## Rat liver metabolites ten days into involution versus lactation day 10

Female rat livers were sampled on day 10 of lactation and on day 10 of involution, by which point the liver is well into regressing from its pregnancy- and lactation-induced enlargement. Metabolites were extracted from frozen, milled tissue and analysed by reversed-phase LC-MS in negative ion mode.

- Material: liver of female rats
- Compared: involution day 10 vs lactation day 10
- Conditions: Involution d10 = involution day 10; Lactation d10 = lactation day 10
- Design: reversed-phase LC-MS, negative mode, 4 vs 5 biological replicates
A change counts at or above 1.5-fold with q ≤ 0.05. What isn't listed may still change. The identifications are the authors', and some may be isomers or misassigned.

Of 38 compounds compared, 2 were higher and 5 lower in “Involution d10” than in “Lactation d10”.

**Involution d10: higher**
- Phosphoethanolamine — 2.3×, 4/4 agree
- PRPP — 1.6×, 4/4 agree

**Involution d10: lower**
- Glucose 6-phosphate — 2.3×, 4/4 agree
- 6-Phosphogluconolactone — 2.2×, 4/4 agree
- Erythrose 4-phosphate — 2.1×, 4/4 agree
- 4-Pyridoxic acid — 2.1×, 4/4 agree
- Sedoheptulose 7-phosphate — 1.6×, 4/4 agree

Several pentose phosphate pathway intermediates, 6-phosphogluconolactone, erythrose 4-phosphate and sedoheptulose 7-phosphate, are lower after weaning, along with glucose 6-phosphate, while phosphoethanolamine and PRPP are higher.